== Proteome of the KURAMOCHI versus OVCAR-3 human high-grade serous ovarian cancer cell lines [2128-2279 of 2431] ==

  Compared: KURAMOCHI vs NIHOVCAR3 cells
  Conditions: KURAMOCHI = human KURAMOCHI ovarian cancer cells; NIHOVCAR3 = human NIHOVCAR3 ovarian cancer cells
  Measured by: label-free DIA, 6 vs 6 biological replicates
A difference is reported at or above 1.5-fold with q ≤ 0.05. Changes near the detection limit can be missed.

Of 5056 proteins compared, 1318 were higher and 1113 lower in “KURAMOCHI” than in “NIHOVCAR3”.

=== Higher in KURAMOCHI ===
  Probable cysteine--tRNA ligase, mitochondrial (CARS2) [Q9HA77]  1.7x, 6/6 agree, q=0.007
  ATP synthase mitochondrial F1 complex assembly factor 1 (ATPAF1) [Q5TC12]  1.7x, 6/6 agree, q=0.001
  Esterase OVCA2 (OVCA2) [Q8WZ82]  1.7x, 6/6 agree, q=0.001
  Rab GTPase-activating protein 1-like (RABGAP1L) [Q5R372]  1.7x, 6/6 agree, q=6e-05
  L-aminoadipate-semialdehyde dehydrogenase-phosphopantetheinyl transferase (AASDHPPT) [Q9NRN7]  1.7x, 6/6 agree, q=6e-08
  10 kDa heat shock protein, mitochondrial (HSPE1) [P61604]  1.7x, 6/6 agree, q=1e-07
  Ras-related protein R-Ras2 (RRAS2) [P62070]  1.7x, 6/6 agree, q=0.007
  Transmembrane protein 214 (TMEM214) [Q6NUQ4]  1.7x, 6/6 agree, q=8e-05
  Alpha-actinin-1 (ACTN1) [P12814]  1.7x, 6/6 agree, q=2e-07
  Maleylacetoacetate isomerase (GSTZ1) [O43708]  1.7x, 6/6 agree, q=0.003
  Mitogen-activated protein kinase 3 (MAPK3) [P27361]  1.7x, 6/6 agree, q=2e-06
  Methylcrotonoyl-CoA carboxylase subunit alpha, mitochondrial (MCCC1) [Q96RQ3]  1.7x, 6/6 agree, q=1e-06
  Chromosome transmission fidelity protein 18 homolog (CHTF18) [Q8WVB6]  1.7x, 6/6 agree, q=0.002
  Structural maintenance of chromosomes protein 6 (SMC6) [Q96SB8]  1.7x, 5/5 agree, q=0.01
  Serine/threonine-protein phosphatase 2A 65 kDa regulatory subunit A alpha isoform (PPP2R1A) [P30153]  1.7x, 6/6 agree, q=1e-07
  Annexin A5 (ANXA5) [P08758]  1.7x, 6/6 agree, q=6e-10
  Protein S100-A2 (S100A2) [P29034]  1.7x, 6/6 agree, q=5e-05
  Oligosaccharyltransferase complex subunit OSTC (OSTC) [Q9NRP0]  1.7x, 6/6 agree, q=2e-05
  Vacuolar protein sorting-associated protein 4A (VPS4A) [Q9UN37]  1.7x, 6/6 agree, q=0.01
  Methionine synthase reductase (MTRR) [Q9UBK8]  1.7x, 6/6 agree, q=0.01
  Methionine--tRNA ligase, mitochondrial (MARS2) [Q96GW9]  1.7x, 6/6 agree, q=0.02
  Cytochrome c oxidase subunit 1 (MT-CO1) [P00395]  1.7x, 6/6 agree, q=0.0005
  Sodium/potassium-transporting ATPase subunit beta-1 (ATP1B1) [P05026]  1.7x, 6/6 agree, q=1e-05
  Protein scribble homolog (SCRIB) [Q14160]  1.7x, 6/6 agree, q=2e-08
  Leucine zipper protein 1 (LUZP1) [Q86V48]  1.7x, 6/6 agree, q=6e-06
  Mitochondrial carrier homolog 1 (MTCH1) [Q9NZJ7]  1.7x, 6/6 agree, q=4e-07
  Regulator of chromosome condensation (RCC1) [P18754]  1.7x, 6/6 agree, q=5e-07
  GTP-binding protein 1 (GTPBP1) [O00178]  1.7x, 6/6 agree, q=0.0002
  Telomeric repeat-binding factor 2-interacting protein 1 (TERF2IP) [Q9NYB0]  1.7x, 6/6 agree, q=0.0002
  SHC-transforming protein 1 (SHC1) [P29353]  1.7x, 6/6 agree, q=0.0002
  Actin-related protein 3 (ACTR3) [P61158]  1.7x, 6/6 agree, q=7e-08
  COP9 signalosome complex subunit 7b (COPS7B) [Q9H9Q2]  1.7x, 6/6 agree, q=9e-05
  Ubiquitin-conjugating enzyme E2 E2 (UBE2E2) [Q96LR5]  1.7x, 3/3 agree, q=0.03
  Unconventional myosin-IXb (MYO9B) [Q13459]  1.7x, 5/5 agree, q=0.01
  Succinate-semialdehyde dehydrogenase, mitochondrial (ALDH5A1) [P51649]  1.7x, 6/6 agree, q=4e-07
  Dolichyl-diphosphooligosaccharide--protein glycosyltransferase 48 kDa subunit (DDOST) [P39656]  1.7x, 6/6 agree, q=1e-09
  Biliverdin reductase A (BLVRA) [P53004]  1.7x, 6/6 agree, q=1e-07
  DNA-binding protein REPIN1 (REPIN1) [Q9BWE0]  1.7x, 6/6 agree, q=0.02
  F-box only protein 4 (FBXO4) [Q9UKT5]  1.7x, 6/6 agree, q=0.006
  E3 ubiquitin-protein transferase MAEA (MAEA) [Q7L5Y9]  1.7x, 6/6 agree, q=0.003
  Sister chromatid cohesion protein DCC1 (DSCC1) [Q9BVC3]  1.7x, 6/6 agree, q=0.002
  RAB7A-interacting MON1-CCZ1 complex subunit 1 (RIMOC1) [A6NDU8]  1.6x, 6/6 agree, q=0.04
  N-acetyl-D-glucosamine kinase (NAGK) [Q9UJ70]  1.6x, 6/6 agree, q=4e-07
  Ribonucleoside-diphosphate reductase subunit M2 B (RRM2B) [Q7LG56]  1.6x, 6/6 agree, q=0.02
  Vinculin (VCL) [P18206]  1.6x, 6/6 agree, q=5e-09
  IST1 homolog (IST1) [P53990]  1.6x, 6/6 agree, q=5e-05
  BRISC and BRCA1-A complex member 1 (BABAM1) [Q9NWV8]  1.6x, 6/6 agree, q=0.003
  Peroxiredoxin-4 (PRDX4) [Q13162]  1.6x, 6/6 agree, q=2e-07
  Septin-11 (SEPTIN11) [Q9NVA2]  1.6x, 6/6 agree, q=3e-05
  Sorting nexin-3 (SNX3) [O60493]  1.6x, 6/6 agree, q=1e-07
  Transmembrane emp24 domain-containing protein 5 (TMED5) [Q9Y3A6]  1.6x, 6/6 agree, q=0.0003
  Heterogeneous nuclear ribonucleoprotein H (HNRNPH1) [P31943]  1.6x, 6/6 agree, q=4e-06
  GDP-fucose protein O-fucosyltransferase 2 (POFUT2) [Q9Y2G5]  1.6x, 6/6 agree, q=1e-05
  Phosphatidylserine lipase ABHD16A (ABHD16A) [O95870]  1.6x, 6/6 agree, q=0.005
  Ubiquitin-protein ligase E3C (UBE3C) [Q15386]  1.6x, 6/6 agree, q=1e-05
  Afadin (AFDN) [P55196]  1.6x, 6/6 agree, q=3e-09
  5'(3')-deoxyribonucleotidase, cytosolic type (NT5C) [Q8TCD5]  1.6x, 5/6 agree, q=0.009
  Transgelin-2 (TAGLN2) [P37802]  1.6x, 6/6 agree, q=8e-07
  Melanoma-associated antigen D2 (MAGED2) [Q9UNF1]  1.6x, 6/6 agree, q=4e-05
  Dipeptidyl peptidase 9 (DPP9) [Q86TI2]  1.6x, 6/6 agree, q=0.003
  OTU domain-containing protein 7B (OTUD7B) [Q6GQQ9]  1.6x, 6/6 agree, q=0.006
  Metaxin-2 (MTX2) [O75431]  1.6x, 6/6 agree, q=6e-05
  Spectrin alpha chain, non-erythrocytic 1 (SPTAN1) [Q13813]  1.6x, 6/6 agree, q=6e-10
  Ribosome-binding protein 1 (RRBP1) [Q9P2E9]  1.6x, 6/6 agree, q=5e-08
  DnaJ homolog subfamily C member 10 (DNAJC10) [Q8IXB1]  1.6x, 6/6 agree, q=1e-05
  Palmitoyl-protein thioesterase ABHD10, mitochondrial (ABHD10) [Q9NUJ1]  1.6x, 6/6 agree, q=4e-07
  Palladin (PALLD) [Q8WX93]  1.6x, 6/6 agree, q=2e-08
  Isocitrate dehydrogenase [NAD] subunit beta, mitochondrial (IDH3B) [O43837]  1.6x, 6/6 agree, q=0.0003
  Heterogeneous nuclear ribonucleoprotein R (HNRNPR) [O43390]  1.6x, 6/6 agree, q=4e-07
  Zinc finger protein ubi-d4 (DPF2) [Q92785]  1.6x, 6/6 agree, q=5e-06
  Cellular retinoic acid-binding protein 2 (CRABP2) [P29373]  1.6x, 6/6 agree, q=4e-06
  Tubulin-folding cofactor B (TBCB) [Q99426]  1.6x, 6/6 agree, q=9e-09
  Erlin-2 (ERLIN2) [O94905]  1.6x, 6/6 agree, q=3e-06
  Serine/threonine-protein kinase 24 (STK24) [Q9Y6E0]  1.6x, 6/6 agree, q=4e-05
  Sulfhydryl oxidase 2 (QSOX2) [Q6ZRP7]  1.6x, 6/6 agree, q=0.0007
  RNA binding protein fox-1 homolog 2 (RBFOX2) [O43251]  1.6x, 6/6 agree, q=0.001

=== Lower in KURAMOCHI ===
  ATP-dependent RNA helicase DHX8 (DHX8) [Q14562]  1.6x, 6/6 agree, q=0.004
  Nitric oxide synthase-interacting protein (NOSIP) [Q9Y314]  1.6x, 6/6 agree, q=1e-05
  H/ACA ribonucleoprotein complex subunit 2 (NHP2) [Q9NX24]  1.6x, 6/6 agree, q=2e-07
  Caspase-6 (CASP6) [P55212]  1.6x, 5/6 agree, q=0.003
  Gamma-soluble NSF attachment protein (NAPG) [Q99747]  1.6x, 6/6 agree, q=5e-06
  Activating signal cointegrator 1 (TRIP4) [Q15650]  1.6x, 5/6 agree, q=0.01
  Epithelial cell adhesion molecule (EPCAM) [P16422]  1.6x, 5/5 agree, q=0.009
  Laminin subunit alpha-3 (LAMA3) [Q16787]  1.6x, 3/3 agree, q=0.003
  Host cell factor 1 (HCFC1) [P51610]  1.6x, 6/6 agree, q=2e-08
  Zinc finger C3H1 domain-containing protein (ZFC3H1) [O60293]  1.6x, 5/6 agree, q=0.02
  DNA-directed RNA polymerase I subunit RPA2 (POLR1B) [Q9H9Y6]  1.6x, 6/6 agree, q=0.0004
  Glycine amidinotransferase, mitochondrial (GATM) [P50440]  1.6x, 6/6 agree, q=0.002
  Mediator of DNA damage checkpoint protein 1 (MDC1) [Q14676]  1.6x, 6/6 agree, q=6e-05
  NADH dehydrogenase [ubiquinone] iron-sulfur protein 4, mitochondrial (NDUFS4) [O43181]  1.6x, 6/6 agree, q=0.03
  Phosphatidylinositol transfer protein beta isoform (PITPNB) [P48739]  1.6x, 6/6 agree, q=5e-06
  Transcription factor A, mitochondrial (TFAM) [Q00059]  1.6x, 6/6 agree, q=6e-07
  Eukaryotic translation initiation factor 2 subunit 1 (EIF2S1) [P05198]  1.6x, 6/6 agree, q=5e-08
  Nascent polypeptide-associated complex subunit alpha, muscle-specific form (NACA) [E9PAV3]  1.6x, 6/6 agree, q=9e-08
  Cryptochrome-1 (CRY1) [Q16526]  1.6x, 5/5 agree, q=0.03
  MMS19 nucleotide excision repair protein homolog (MMS19) [Q96T76]  1.6x, 6/6 agree, q=0.0001
  Density-regulated protein (DENR) [O43583]  1.6x, 6/6 agree, q=1e-05
  Ribonuclease P protein subunit p29 (POP4) [O95707]  1.6x, 6/6 agree, q=7e-05
  Large ribosomal subunit protein bL20m (MRPL20) [Q9BYC9]  1.6x, 6/6 agree, q=0.001
  Phosphatidate cytidylyltransferase 2 (CDS2) [O95674]  1.6x, 5/5 agree, q=0.04
  E3 ubiquitin-protein ligase listerin (LTN1) [O94822]  1.6x, 6/6 agree, q=0.003
  2',5'-phosphodiesterase 12 (PDE12) [Q6L8Q7]  1.6x, 6/6 agree, q=1e-06
  Protein disulfide-isomerase (P4HB) [P07237]  1.6x, 6/6 agree, q=6e-06
  Surfeit locus protein 1 (SURF1) [Q15526]  1.6x, 5/5 agree, q=0.01
  Polynucleotide 5'-hydroxyl-kinase NOL9 (NOL9) [Q5SY16]  1.6x, 6/6 agree, q=8e-05
  GRIP1-associated protein 1 (GRIPAP1) [Q4V328]  1.6x, 5/5 agree, q=0.002
  Negative elongation factor B (NELFB) [Q8WX92]  1.6x, 6/6 agree, q=3e-05
  Protein odr-4 homolog (ODR4) [Q5SWX8]  1.6x, 6/6 agree, q=0.001
  Oxysterol-binding protein-related protein 11 (OSBPL11) [Q9BXB4]  1.6x, 6/6 agree, q=0.0004
  Coiled-coil domain-containing protein 43 (CCDC43) [Q96MW1]  1.5x, 6/6 agree, q=0.002
  U5 small nuclear ribonucleoprotein TSSC4 (TSSC4) [Q9Y5U2]  1.5x, 5/5 agree, q=0.01
  Heterogeneous nuclear ribonucleoprotein D0 (HNRNPD) [Q14103]  1.5x, 6/6 agree, q=6e-07
  Calpastatin (CAST) [P20810]  1.5x, 6/6 agree, q=1e-05
  Oxysterol-binding protein-related protein 10 (OSBPL10) [Q9BXB5]  1.5x, 6/6 agree, q=0.0004
  Cytochrome b5 (CYB5A) [P00167]  1.5x, 6/6 agree, q=0.002
  Double-strand-break repair protein rad21 homolog (RAD21) [O60216]  1.5x, 6/6 agree, q=3e-06
  Signal recognition particle 14 kDa protein (SRP14) [P37108]  1.5x, 6/6 agree, q=3e-06
  Zinc finger protein 706 (ZNF706) [Q9Y5V0]  1.5x, 6/6 agree, q=0.03
  Small ribosomal subunit protein uS15 (RPS13) [P62277]  1.5x, 6/6 agree, q=4e-09
  Protein ecdysoneless homolog (ECD) [O95905]  1.5x, 5/5 agree, q=0.04
  mRNA-capping enzyme (RNGTT) [O60942]  1.5x, 6/6 agree, q=0.01
  Kinetochore protein Nuf2 (NUF2) [Q9BZD4]  1.5x, 6/6 agree, q=0.008
  Chromobox protein homolog 1 (CBX1) [P83916]  1.5x, 6/6 agree, q=4e-06
  E3 ubiquitin-protein ligase UHRF1 (UHRF1) [Q96T88]  1.5x, 5/5 agree, q=0.03
  Putative ATP-dependent RNA helicase DHX57 (DHX57) [Q6P158]  1.5x, 6/6 agree, q=0.002
  Histone H1.4 (H1-4/H1-3/H1-2) [P10412]  1.5x, 6/6 agree, q=4e-05
  Serine/arginine-rich splicing factor 6 (SRSF6) [Q13247]  1.5x, 6/6 agree, q=7e-06
  Maspardin (SPG21) [Q9NZD8]  1.5x, 5/5 agree, q=0.03
  Ankyrin repeat domain-containing protein 17 (ANKRD17/ANKHD1) [O75179]  1.5x, 6/6 agree, q=7e-05
  Eukaryotic translation initiation factor 3 subunit I (EIF3I) [Q13347]  1.5x, 6/6 agree, q=3e-07
  Peroxisomal multifunctional enzyme type 2 (HSD17B4) [P51659]  1.5x, 6/6 agree, q=1e-08
  Ubiquilin-1 (UBQLN1) [Q9UMX0]  1.5x, 6/6 agree, q=0.0003
  SAFB-like transcription modulator (SLTM) [Q9NWH9]  1.5x, 6/6 agree, q=8e-05
  Large ribosomal subunit protein eL6 (RPL6) [Q02878]  1.5x, 6/6 agree, q=3e-08
  N-alpha-acetyltransferase 10 (NAA10) [P41227]  1.5x, 6/6 agree, q=9e-05
  Pre-mRNA-splicing factor 38A (PRPF38A) [Q8NAV1]  1.5x, 6/6 agree, q=0.0004
  RNA exonuclease 4 (REXO4) [Q9GZR2]  1.5x, 6/6 agree, q=0.01
  Mesencephalic astrocyte-derived neurotrophic factor (MANF) [P55145]  1.5x, 6/6 agree, q=3e-05
  Coronin-1A (CORO1A) [P31146]  1.5x, 6/6 agree, q=0.0007
  Gigaxonin (GAN) [Q9H2C0]  1.5x, 4/4 agree, q=0.02
  26S proteasome non-ATPase regulatory subunit 6 (PSMD6) [Q15008]  1.5x, 6/6 agree, q=1e-07
  Stromal cell-derived factor 2 (SDF2) [Q99470]  1.5x, 5/6 agree, q=0.05
  Histone H1.0 (H1-0) [P07305]  1.5x, 6/6 agree, q=7e-06
  Growth hormone-inducible transmembrane protein (GHITM) [Q9H3K2]  1.5x, 6/6 agree, q=0.0004
  Large ribosomal subunit protein eL20 (RPL18A) [Q02543]  1.5x, 6/6 agree, q=1e-08
  NPC intracellular cholesterol transporter 1 (NPC1) [O15118]  1.5x, 6/6 agree, q=0.009
  Tumor susceptibility gene 101 protein (TSG101) [Q99816]  1.5x, 6/6 agree, q=2e-05
  DNA-directed RNA polymerase II subunit RPB1 (POLR2A) [P24928]  1.5x, 6/6 agree, q=1e-05
  Ubiquitin carboxyl-terminal hydrolase 47 (USP47) [Q96K76]  1.5x, 6/6 agree, q=3e-05
  Probable ATP-dependent RNA helicase DDX10 (DDX10) [Q13206]  1.5x, 5/5 agree, q=0.002
  Recombining binding protein suppressor of hairless (RBPJ) [Q06330]  1.5x, 5/5 agree, q=0.03
  Large ribosomal subunit protein uL14 (RPL23) [P62829]  1.5x, 6/6 agree, q=9e-08